# Kelch-like 9 (Drosophila) (Klhl9) in Rattus norvegicus

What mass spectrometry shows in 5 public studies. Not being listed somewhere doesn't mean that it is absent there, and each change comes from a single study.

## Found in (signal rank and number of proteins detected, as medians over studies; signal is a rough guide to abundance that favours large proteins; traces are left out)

- heart primordium	no. 2500 of 7200 (1 study)
- primitive heart tube	no. 2500 of 7100 (1 study)
- INS-1E cells	no. 4300 of 10000 (1 study)
- hippocampus	no. 4800 of 8500 (2 studies, 4400 to 5300)

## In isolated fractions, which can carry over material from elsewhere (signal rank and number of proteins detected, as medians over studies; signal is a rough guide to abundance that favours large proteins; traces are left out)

- INS-1E cells, nucleus	no. 2700 of 9300 (1 study)

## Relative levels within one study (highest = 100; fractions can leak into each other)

- fractions of INS-1E cells: nucleus 100, cytoplasm 87, whole 47, membranes 31

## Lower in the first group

- thapsigargin 200 nM (16 h) vs untreated — rat INS-1E insulinoma cells — 2.2x (n=2)
- thapsigargin 200 nM (24 h) vs untreated — rat INS-1E insulinoma cells — 2.1x (n=2)

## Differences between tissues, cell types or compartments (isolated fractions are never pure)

- membrane fraction vs total lysate — Rattus norvegicus INS-1E cells — 1.9x lower (n=3)
- nucleus vs total lysate — Rattus norvegicus INS-1E cells — 2x higher (n=3)